== PLEOSDRAFT_1093866 Copper radical oxidase, Pleurotus ostreatus [A0A067NG07] ==

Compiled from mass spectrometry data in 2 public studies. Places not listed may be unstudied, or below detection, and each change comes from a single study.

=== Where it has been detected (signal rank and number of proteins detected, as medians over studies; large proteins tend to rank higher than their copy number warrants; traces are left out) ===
- cultured cells [#680 of 3500 (2 studies, 540 to 820)]

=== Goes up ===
- Pleurotus ostreatus mycelium grown in submerged culture | xylose only vs glucose only as carbon source | 3.1× (n=2)
- Pleurotus ostreatus mycelium grown in submerged culture | 30% glucose/70% xylose vs glucose only as carbon source | 1.7× (n=2)